Title: pre-RNA processing PIH1/Nop17, putative (Tb927.10.12860), Trypanosoma brucei

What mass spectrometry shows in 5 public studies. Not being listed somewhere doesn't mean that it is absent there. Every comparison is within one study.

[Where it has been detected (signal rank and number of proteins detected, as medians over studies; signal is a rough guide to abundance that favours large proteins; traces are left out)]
- bloodstream form: rank 1900 of 3900 (1 study)
- cultured cells: rank 2000 of 3900 (2 studies, 2000 to 2100)

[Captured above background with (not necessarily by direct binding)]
- PABP1-TurboID pull-down vs untagged wild-type control — streptavidin pull-downs of biotinylated proteins from Trypanosoma brucei bloodstream-form cells — quantified only in PABP1 bait (n=3)
- CARP3-BirA* proximity labelling vs control — streptavidin pull-downs from Trypanosoma brucei bloodstream forms — quantified only in CARP3-BirA* (n=3)
- ALPH1-TurboID (endogenous) vs parental cells without TurboID — streptavidin pull-downs from procyclic Trypanosoma brucei cells — quantified only in ALPH1 endogenous (n=2)